Craniofacial development protein 1 (Cfdp1) in Rattus norvegicus

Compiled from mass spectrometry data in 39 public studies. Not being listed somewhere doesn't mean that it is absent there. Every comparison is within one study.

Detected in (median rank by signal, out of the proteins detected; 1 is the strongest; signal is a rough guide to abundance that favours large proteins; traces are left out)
* heart primordium [#960 of 7200 (1 study)]
* primitive heart tube [#1200 of 7100 (1 study)]
* INS-1 cells [#1200 of 5000 (1 study)]
* spermatocytes [#1200 of 4300 (1 study)]
* INS-1 832/13 cells [#1100 of 3200 (1 study)]
* spleen [#1000 of 2600 (1 study)]
* spermatids [#1300 of 4200 (1 study)]
* lung [#1800 of 5100 (3 studies, 1800 to 3000)]
* PC12 cells [#1600 of 3600 (3 studies, 770 to 2200)]
* nucleus accumbens [#1900 of 4600 (1 study)]
* cerebellum molecular layer [#2100 of 5100 (1 study)]
* brain [#2200 of 5400 (2 studies, 750 to 3700)]
* Sertoli cells [#2000 of 4400 (1 study)]
* lateral septum [#1900 of 3800 (1 study)]
* cortical neurons [#1900 of 3300 (2 studies, 960 to 2900)]
* testis [#1900 of 3000 (4 studies, 1200 to 3200)]
* neurointermediate lobe of pituitary [#3200 of 7400 (2 studies, 2600 to 3800)]
* cultured neuronal cells [#3000 of 6300 (1 study)]
* spinal cord [#3000 of 6000 (2 studies, 2700 to 3200)]
* kidney [#3300 of 7300 (3 studies, 1100 to 4800)]
* cardiomyocytes [#2800 of 4700 (2 studies, 1900 to 3700)]
* INS-1E cells [#4100 of 10000 (1 study)]
* cerebellar white matter [#2900 of 4900 (1 study)]
* liver [#2800 of 4600 (3 studies, 1500 to 4500)]
* medial prefrontal cortex [#2800 of 4500 (1 study)]
* submandibular gland [#2800 of 4700 (1 study)]
* R28 cells [#2800 of 4200 (1 study)]
* hippocampus [#4200 of 8000 (3 studies, 2600 to 5200)]
* trigeminal ganglion [#3300 of 4800 (1 study)]
* heart [#3900 of 6500 (2 studies, 3200 to 4500)]
* NR8383 cells [#4000 of 6000 (1 study)]
* kidney tubules [#4100 of 5900 (1 study)]
* glomerulus [#4200 of 6200 (1 study)]
* frontal cortex [#4500 of 6700 (1 study)]

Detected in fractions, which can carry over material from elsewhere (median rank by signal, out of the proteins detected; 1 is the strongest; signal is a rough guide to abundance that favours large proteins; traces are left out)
* INS-1E cells, cytoplasm [#1900 of 6800 (1 study)]

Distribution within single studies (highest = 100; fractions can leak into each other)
* fractions of INS-1E cells: cytoplasm 100, whole 32, nucleus 13, membranes 2

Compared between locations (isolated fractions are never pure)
* brain vs liver, in Rattus norvegicus: quantified only in brain (n=3)
* cytoplasm vs total lysate, in Rattus norvegicus INS-1E cells: 2.4-fold higher (n=3)
* membrane fraction vs total lysate, in Rattus norvegicus INS-1E cells: 17-fold lower (n=3)
* nucleus vs total lysate, in Rattus norvegicus INS-1E cells: 2.4-fold lower (n=3)